**opdC (Histidine porin OpdC), Pseudomonas aeruginosa**

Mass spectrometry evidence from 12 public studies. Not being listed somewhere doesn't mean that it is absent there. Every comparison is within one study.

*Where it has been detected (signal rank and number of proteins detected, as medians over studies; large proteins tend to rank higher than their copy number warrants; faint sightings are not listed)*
• cultured cells (Pseudomonas aeruginosa with Pseudomonas phage phiKZ); rank 1100 of 3000 (2 studies, 660 to 1500)
• cultured cells; rank 1200 of 3300 (7 studies, 620 to 2200)
• intracellular in epithelial cells (Pseudomonas aeruginosa with Homo sapiens); rank 2000 of 4200 (1 study)
• cultured cells (Pseudomonas aeruginosa with Pseudomonas phage WCHPA-P1); rank 2100 of 3400 (1 study)

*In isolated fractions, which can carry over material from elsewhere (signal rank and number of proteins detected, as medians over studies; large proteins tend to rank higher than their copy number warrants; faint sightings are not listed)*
• cultured cells, membranes; rank 24 of 430 (1 study)
• cultured cells, extracellular vesicles; rank 300 of 1500 (2 studies, 110 to 490)

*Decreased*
• oxaborole-resistant mutant 7 vs wild type, in Pseudomonas aeruginosa cultured in LB medium to early stationary phase: 2.9x (n=4)
• oxaborole-resistant mutant 10 vs wild type, in Pseudomonas aeruginosa cultured in LB medium to early stationary phase: 1.9x (n=4)
• oxaborole-resistant mutant 11 vs wild type, in Pseudomonas aeruginosa cultured in LB medium to early stationary phase: 2.9x (n=4)